# Mus musculus Igf2bp3 Insulin-like growth factor 2 mRNA-binding protein 3

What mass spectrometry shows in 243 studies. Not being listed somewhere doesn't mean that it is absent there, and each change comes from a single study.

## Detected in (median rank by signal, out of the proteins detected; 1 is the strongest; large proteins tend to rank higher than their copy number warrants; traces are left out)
retinal progenitor cells	#210 of 4700 (1 study)
somites	#280 of 7500 (1 study)
head	#250 of 5800 (1 study)
blood progenitor cells	#330 of 8300 (1 study)
anterior presomitic mesoderm	#320 of 7500 (1 study)
embryo head	#340 of 7400 (1 study)
posterior presomitic mesoderm	#350 of 7400 (1 study)
neocortex	#320 of 5100 (1 study)
cardiac outflow tract	#410 of 6200 (1 study)
Hoxb8-FL cells	#270 of 2600 (1 study)
T-cell blasts	#350 of 4100 (1 study)
N9 microglia	#430 of 6300 (1 study)
MII oocytes	#360 of 3800 (4 studies, 130 to 800)
skin fibroblasts	#430 of 5400 (1 study)
embryo	#440 of 5400 (2 studies, 340 to 530)
fetal liver HSPCs	#370 of 3800 (1 study)
neural progenitor cells	#440 of 4600 (2 studies, 270 to 600)
germinal vesicle oocytes	#400 of 3800 (2 studies, 380 to 430)
hematopoietic progenitor cells	#540 of 6600 (1 study)
neural stem cells	#550 of 6000 (2 studies, 490 to 600)
oocytes	#320 of 2000 (8 studies, middle half 290 to 710)
tail tendon	#350 of 2300 (1 study)
1-cell embryo	#370 of 2000 (2 studies, 260 to 470)
3T3-L1 adipocytes	#460 of 3000 (1 study)
pluripotent stem cells	#730 of 7000 (1 study)
AML cells	#680 of 5600 (1 study)
NIH-3T3 cells	#620 of 4600 (8 studies, middle half 560 to 660)
full-grown oocytes	#530 of 3200 (2 studies, 150 to 920)
late 1-cell embryo	#690 of 5200 (2 studies, 520 to 870)
lymph node T cells	#810 of 7000 (1 study)
pancreatic epithelial cells	#780 of 5400 (1 study)
embryonic stem cells	#770 of 4900 (26 studies, middle half 600 to 940)
Pfa1 cells	#700 of 4100 (1 study)
metaphase II oocytes	#460 of 1600 (1 study)
J774A.1 cells	#880 of 5900 (1 study)
B16-F10 cells	#1000 of 7400 (1 study)
BV-2 cells	#900 of 6000 (5 studies, 650 to 1100)
hepatoma cells	#1100 of 8600 (1 study)
mini-oocytes	#950 of 6000 (1 study)
cortical cultures	#410 of 1100 (1 study)
fibroblasts	#1100 of 7900 (1 study)
Hoxb8 progenitor cells	#870 of 4800 (1 study)
pancreatic cancer organoids	#920 of 5100 (1 study)
embryonic cerebral cortex	#1000 of 6200 (2 studies, 510 to 1500)
primary myoblasts	#1100 of 6000 (1 study)
embryonic fibroblasts	#990 of 5000 (25 studies, middle half 650 to 1400)
lens	#780 of 3100 (2 studies, 630 to 940)
pre-B cells	#780 of 3100 (1 study)
Hoxb8-derived macrophages	#1000 of 5100 (2 studies, 960 to 1100)
Th17 cells	#1100 of 6000 (1 study)
Pfa1 embryonic fibroblasts	#640 of 1900 (1 study)
IMG microglial cells	#1300 of 7700 (2 studies, 1000 to 1500)
blastocyst	#1000 of 4300 (4 studies, 910 to 1300)
LLC cells	#1100 of 5500 (1 study)
NSC-34 cells	#1300 of 6300 (1 study)
BMA3.1A7 cells	#1200 of 5500 (1 study)
calvarial osteoblasts	#1200 of 4800 (1 study)
gastruloids	#1200 of 5000 (1 study)
pericytes	#1200 of 5000 (1 study)
spermatogonia	#1300 of 5900 (2 studies, 1200 to 1400)
MEF cells	#1200 of 5100 (1 study)
back skin	#1100 of 3600 (1 study)
intestinal organoids	#1200 of 4600 (1 study)
pancreatic cancer cells	#1500 of 7100 (1 study)
cortical neurons (Mus musculus with West Nile virus)	#1300 of 4800 (1 study)
cortical neurons	#1400 of 5800 (6 studies, 760 to 4700)
immortalized macrophages	#1100 of 3400 (2 studies, 940 to 1200)
Hepa 1-6 cells	#1500 of 6100 (2 studies, 1200 to 1800)
Hoxb8-derived neutrophils	#1200 of 3900 (1 study)
AML12 cells	#1300 of 4100 (3 studies, 890 to 1600)
podocytes	#1800 of 7400 (1 study)
4-cell embryo	#1300 of 3600 (2 studies, 1100 to 1500)
kidney medullary cells	#1400 of 4200 (1 study)
late 2-cell embryo	#1600 of 5200 (2 studies, 1300 to 1900)
mIMCD-3 cells	#1600 of 5100 (2 studies, 1100 to 2000)
CGR8 cells	#1700 of 6000 (1 study)
8-cell embryo	#1400 of 3900 (2 studies, 1200 to 1700)
oocytes and preimplantation embryos	#1200 of 2600 (1 study)
iKras PDAC cells	#1700 of 5100 (1 study)
T cells	#2000 of 7400 (1 study)
2-cell embryo	#1200 of 2200 (1 study)
forepaw	#1500 of 3500 (1 study)
RIL-175 cells	#1100 of 1900 (1 study)
round spermatids	#2000 of 6100 (2 studies, 1900 to 2200)
heart left ventricle	#1500 of 2900 (1 study)
muscle stem cells	#2300 of 6900 (1 study)
immortalized bone marrow-derived macrophages	#1900 of 4400 (5 studies, 920 to 2400)
lymph node fibroblastic reticular cells	#1500 of 2800 (1 study)
testis	#2900 of 8400 (5 studies, 2200 to 4300)
cortical astrocytes	#2600 of 6500 (1 study)
tendon	#1600 of 2300 (1 study)
KPK cells	#2000 of 3700 (1 study)
small cell lung cancer cells	#2500 of 5700 (1 study)
Th2 cells	#2800 of 7200 (2 studies, 1400 to 4300)
spleen	#3200 of 8300 (2 studies, 2100 to 4400)
spermatocytes	#3000 of 7000 (1 study)
cytotoxic T cells	#2900 of 6600 (5 studies, 1400 to 3400)
CD8+ T cells	#3000 of 6700 (9 studies, middle half 2000 to 3700)
LM3 cells	#2800 of 5800 (1 study)
bone marrow-derived macrophages	#3200 of 7000 (2 studies, 2000 to 4300)
KP-1 cells	#2300 of 3600 (1 study)
Neuro-2a cells	#3300 of 7200 (2 studies, 2100 to 4500)
cancer-associated fibroblasts	#2900 of 5500 (1 study)
induced regulatory T cells	#2500 of 3800 (1 study)
thymus	#3600 of 8000 (1 study)
retina	#3200 of 5800 (1 study)
B cells	#3700 of 7500 (1 study)
CD4+ T cells	#3300 of 6100 (3 studies, 2500 to 3500)
lung	#4100 of 8800 (2 studies, 2100 to 6100)
neuroblastoma tumor	#4000 of 8200 (2 studies, 3300 to 4800)
hippocampal neurons	#4300 of 8000 (1 study)
ML-1 cells	#4000 of 7100 (1 study)
hepatocytes	#3800 of 5500 (2 studies, 2100 to 5400)
spinal cord stem cell cultures	#4600 of 7700 (1 study)
primary neurons	#6200 of 9200 (1 study)

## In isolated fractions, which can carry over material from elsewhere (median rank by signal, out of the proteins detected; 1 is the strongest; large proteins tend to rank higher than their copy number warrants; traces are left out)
neocortex, polysomes	#59 of 2000 (1 study)
neocortex, 80S ribosomes	#150 of 2200 (1 study)
T-cell blasts, T-cell immunological synaptosomes	#200 of 3300 (1 study)
pluripotent stem cells, chromatin	#330 of 5600 (1 study)
iKras PDAC cells, RNA-bound proteins (OOPS interface)	#250 of 2200 (1 study)
frontal cortex, synaptosomes	#360 of 3000 (1 study)
embryonic fibroblasts, membranes	#450 of 3700 (1 study)
T-cell blasts, exosomes	#440 of 3100 (1 study)
testis, 80S ribosomes	#290 of 1300 (1 study)
embryonic stem cells, mitotic chromosomes	#460 of 3100 (1 study)
macrophages, ribosomes	#380 of 1400 (1 study)
embryonic stem cells, acid-extracted histones	#340 of 1200 (1 study)
epiblast stem cells, chromatin	#640 of 4000 (1 study)
stem cells, chromatin	#700 of 4300 (1 study)
pancreas, soluble fraction	#750 of 4000 (1 study)
embryonic stem cells, nucleus	#770 of 4200 (3 studies, 730 to 790)
J774 macrophages, light membranes	#690 of 3100 (1 study)
hepatic stellate cells, cytosol	#780 of 3100 (1 study)
embryonic stem cells, chromatin	#970 of 4200 (3 studies, 740 to 2100)
intestinal organoids, mitochondria	#800 of 2700 (1 study)
early differentiated embryonic stem cells, chromatin	#1100 of 4200 (1 study)
mesothelial cells, cytosol	#1100 of 4200 (1 study)
mesothelial cells, membranes	#1500 of 6000 (1 study)

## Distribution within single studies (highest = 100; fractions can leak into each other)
MII oocytes 100, late 1-cell embryo 86, late 2-cell embryo 32
MII oocytes 100, late 1-cell embryo 86, blastocyst 44, late 2-cell embryo 31, down to morula 23
BV-2 cells 100, cultured microglia 4, microglia 1
fractions of neural stem cells: cytosol 100, whole 57, nucleus 28

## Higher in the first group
rapamycin vs no rapamycin, both with anti-IgM + anti-CD40 + IL-4 [primary B cells from mouse lymph nodes, activated in culture]: 6.2x (n=3)
LPS and IL-4 (24 h) vs naive [CD19+ B cells sorted from lymph nodes of adult C57BL/6 mice]: 1.7x (n=3)
anti-CD40 + IL-4 (40 h) vs naive [B cells purified from lymph nodes of adult C57BL/6 mice]: 5.5x (n=3)
anti-IgM + anti-CD40 + IL-4 (40 h) vs naive [B cells purified from lymph nodes of adult C57BL/6 mice]: 6.5x (n=3)
anti-IgM + IL-4 (40 h) vs naive [B cells purified from lymph nodes of adult C57BL/6 mice]: 7.3x (n=3)
Zbed6 knockout vs wild type [C2C12 mouse myoblast cells]: 2.8x
CD3/CD28 stimulation for 48 h vs not stimulated, Foxk1 knockout [CD8+ T cells from wild-type mice]: 3.4x (n=4)
2i + LIF medium vs serum + LIF medium [chromatin purified by SPACE from 46C mouse embryonic stem cells]: 3.6x (n=2)
2i + LIF medium vs serum + LIF medium [46C mouse embryonic stem cells]: 2x (n=2)
mTOR inhibitor (48 h) vs untreated [mouse E14 embryonic stem cells]: 1.6x (n=3)
48 h vs 0 h [mouse embryonic stem cell-derived gastruloids]: 1.5x (n=3)
72 h vs 0 h [mouse embryonic stem cell-derived gastruloids]: 1.9x (n=3)
96 h vs 0 h [mouse embryonic stem cell-derived gastruloids]: 2.3x (n=3)
120 h vs 0 h [mouse embryonic stem cell-derived gastruloids]: 3.3x (n=3)
LPS (6 h) vs untreated [immortalized mouse macrophages (wild type)]: 1.5x (n=3)
LPS (24 h) vs untreated [immortalized mouse macrophages (wild type)]: 1.6x (n=3)
LPS (6 h) vs untreated, in MARCKS knockout cells [immortalized mouse macrophages with CRISPR MARCKS knockout]: 28x (n=3)
LPS (24 h) vs untreated, in MARCKS knockout cells [immortalized mouse macrophages with CRISPR MARCKS knockout]: 32x (n=3)
differentiated enterocyte-like state (Wnt inhibition with IWP-2) vs crypt-like state (Wnt stimulation with CHIR99021) [mini-gut organoids grown from mouse Lgr5+ intestinal stem cells in Matrigel]: 1.6x (n=3)
differentiated (Wnt inhibition, IWP-2) vs crypt-like (Wnt stimulation, CHIR99021) [mini-gut organoids grown in Matrigel from mouse Lgr5+ intestinal stem cells]: 1.6x (n=3)
Slc6a6 (TauT) knockout vs wild type [Lin-negative leukemia stem cells sorted from spleens of leukemic mice]: 6.4x (n=5)
MYC-driven hepatocellular carcinoma (MYC on) vs normal liver (MYC off) [liver of LAP-tTA/tetO-MYC mice]: 2.8x (n=9)
hepatocyte Tsc1 knockout with RagA GTP vs wild type [livers of adult female mice after 24 h fasting]: 4x (n=4)
liver-specific Lonp1 knockout vs wild type [liver of mice]: 9.5x (n=3)
Neisseria OMVs (50 µg/mL, 24 h) vs PBS [mouse macrophages in culture]: 1.7x (n=3)
postnatal day 5 vs day 2 [oocytes isolated from mouse ovaries]: 1.6x (n=6)
imiquimod with vehicle gel vs vehicle gel only [back skin of adult mice]: 2.7x (n=6)
Stat3 S727 mutant vs wild type [in vitro differentiated Th17 T cells from mouse]: 3.6x (n=4)

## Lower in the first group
blastocyst vs full-grown oocyte [blastocysts from C57BL/6J female x PWK/PhJ male mice, cultured in vitro from 8-cell embryos vs full-grown oocytes of C57BL/6J female mice]: 3.6x (n=2)
ZNG1 mutant vs wild type, both with Beng50 [cultured mouse cells with mutant ZNG1 vs cultured mouse cells with wild-type ZNG1]: quantified only in WT Beng50 (n=4)
48 h of epiblast-like cell induction vs untreated [mouse embryonic stem cells (E14TG2a) differentiated towards epiblast-like cells]: 1.6x (n=4)
serum/LIF steady state vs 2iL ground state [mouse E14Tg2a embryonic stem cells]: 3.8x (n=3)
epiblast-like stem cells (72 h) vs 2iL ground state [mouse E14Tg2a embryonic stem cells]: 2.5x (n=3)
2iL to serum/LIF for 1 day vs 2iL [mouse E14Tg2a embryonic stem cells]: 2.5x (n=3)
2iL to serum/LIF for 3 days vs 2iL [mouse E14Tg2a embryonic stem cells]: 3.4x (n=3)
2iL to serum/LIF for 7 days vs 2iL [mouse E14Tg2a embryonic stem cells]: 3.2x (n=3)
hypoxia (2% O2, 7 days) vs normoxia (20% O2) [mouse E14 embryonic stem cells cultured without feeders]: 1.6x (n=2)
heterozygous Chchd10 mutant knock-in vs wild type [heart tissue of mice]: 1.8x (n=4)
Kdm5b knockout pool vs wild type [immortalized adult-derived mouse microglial (IMG) cells]: 2.2x (n=3)
Kdm5b knockout pool vs wild type, both untreated [immortalized adult-derived mouse microglial (IMG) cells]: 2x (n=3)
Kdm5b knockout pool vs wild type, both with 50 mM ethanol for 24 h [immortalized adult-derived mouse microglial (IMG) cells]: 1.8x (n=3)
Kdm5b knockout pool vs wild type, both with interleukin-4 for 24 h [immortalized adult-derived mouse microglial (IMG) cells]: 2x (n=3)
Kdm5b knockout pool vs wild type, both with LPS for 24 h [immortalized adult-derived mouse microglial (IMG) cells]: 1.8x (n=3)
4 weeks vs 1 week of age [kidney of C57BL/6J mice]: 3.4x (n=10)
late 2-cell embryos vs late 1-cell embryos [late 2-cell embryos of B6D2F1 mice vs late 1-cell embryos of B6D2F1 mice]: 2.7x (n=2)
late 2-cell embryo vs late 1-cell embryo [mouse oocytes and preimplantation embryos]: 2.7x (n=3)
postnatal day 1 vs embryonic day 15.5, wild type [whole lenses of postnatal day 1 C57BL/6J mice vs whole lenses of embryonic day 15.5 C57BL/6J mice]: 1.4x (n=3)
AML1-ETO-driven vs MLL-AF9-driven leukemia [leukemia stem cell-enriched GFP+Kit+ bone marrow cells from mice transplanted with LSK cells transduced with an oncogene]: 6x (n=4)
4 weeks vs 1 week of age [liver of C57BL/6J mice]: 3.5x (n=10)
Ndufs4 knockout vs non-targeting control [allograft tumors of mouse melanoma cells grown in C57BL/6 mice]: 1.3x (n=4)
E15.5 vs E14 [neocortex lysate of CD-1 mice]: 1.7x (n=3)
P0 vs E17 [neocortex lysate of CD-1 mice]: 1.5x (n=3)
E17 vs E15.5 [polysome fraction from neocortex of CD-1 mice]: 1.5x (n=3)
14-week-old vs 4-week-old females [sciatic nerve of C57BL/6J mice]: 3.8x (n=3)
4 weeks vs 1 week of age [spleen of C57BL/6J mice]: 4.1x (n=10)
8 weeks vs 4 weeks of age [spleen of C57BL/6J mice]: 2x (n=10)
NHWD870 (4 mg/kg, 3 weeks) vs untreated [testis of six-week-old male C57 mice]: 1.3x (n=3)

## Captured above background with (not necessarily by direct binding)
anti-Menin pull-down vs control IgG pull-down [cerebral cortex of E18.5 mouse embryos]: 3.2x (n=2)
FUS pull-down vs control pull-down [affinity pull-downs from cultured mouse cells]: 6.6x (n=4)
anti-GR pull-down vs IgG pull-down, in wild-type cells [anti-GR ChIP pull-downs from mouse embryonic fibroblasts]: 53x (n=3)
BirA*-Roquin-1 pull-down vs BirA* alone [streptavidin pull-downs of BirA*-fusion proximity labeling in mouse embryonic fibroblasts (MEFs)]: 14x (n=4)
FLAG-Eif4a2 isoform 1 pull-down vs empty FLAG vector [anti-FLAG pull-downs from Eif4a2-knockout mouse embryonic stem cells]: 64x (n=3)
FLAG-Eif4a2 PTC pull-down vs empty FLAG vector [anti-FLAG pull-downs from Eif4a2-knockout mouse embryonic stem cells]: 3.5x (n=3)
KLF5 antibody pull-down vs IgG control [anti-KLF5 and control IgG immunoprecipitations from mouse E14 embryonic stem cells]: 3.9x (n=3)
UV-crosslinked vs non-crosslinked oligo-dT pull-down, normoxia [oligo-dT pull-downs of mRNA-bound proteins from mouse mIMCD-3 cells]: 2.8x (n=4)
UV-crosslinked vs non-crosslinked oligo-dT pull-down, hypoxia [oligo-dT pull-downs of mRNA-bound proteins from mouse mIMCD-3 cells]: 4.2x (n=3)
wild-type SFPQ pull-down vs empty vector [co-immunoprecipitations from mouse N2A cells expressing HA-tagged human SFPQ variants or empty vector]: 4.9x (n=4)
altSFPQ pull-down vs empty vector [co-immunoprecipitations from mouse N2A cells expressing HA-tagged human SFPQ variants or empty vector]: 4.8x (n=4)
NLS-truncated SFPQ pull-down vs empty vector [co-immunoprecipitations from mouse N2A cells expressing HA-tagged human SFPQ variants or empty vector]: 4.2x (n=4)
wild-type SFPQ pull-down vs empty vector, both under oxidative stress [co-immunoprecipitations from mouse N2A cells expressing HA-tagged human SFPQ variants or empty vector]: 3.1x (n=4); this study has 2 more such comparisons
RNA:ISD hybrid vs single-stranded ISD DNA [nucleic acid affinity pull-downs from lysates of mouse RAW 264.7 macrophages]: 3.9x (n=4)

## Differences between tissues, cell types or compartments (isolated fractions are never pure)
BFP-positive vs reporter-negative cells [FACS-sorted cells from mouse embryonic stem cell-derived gastruloids]: 2.2x lower (n=3)
nucleus vs whole cell input [mouse neural stem cells]: 2.1x lower (n=4)
nucleus vs cytosol [mouse neural stem cells]: 3.7x lower (n=4)
TIS vs parental cell lysate [Mus musculus T-cell blasts]: 3.4x higher (n=3)
TIS vs parental cell lysate [Mus musculus T-cell blasts]: 2.3x higher (n=3)
exosomes vs parental cell lysate [Mus musculus T-cell blasts]: 1.7x higher (n=3)

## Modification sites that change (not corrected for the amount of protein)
S165 phosphorylation (Q9CPN8): 72 h of epiblast-like cell induction vs untreated [mouse embryonic stem cells (E14TG2a) differentiated towards epiblast-like cells]: 1.8x lower (n=4)
S165 phosphorylation (Q9CPN8): Fgfr2 lacking exon 18 overexpression vs GFP [mouse NMuMG mammary epithelial cells stably expressing the indicated construct]: 2.3x higher (n=4)
S165 phosphorylation (Q9CPN8): Fgfr2 lacking exon 18 vs full-length Fgfr2 [mouse NMuMG mammary epithelial cells stably expressing the indicated construct]: 1.8x higher (n=4)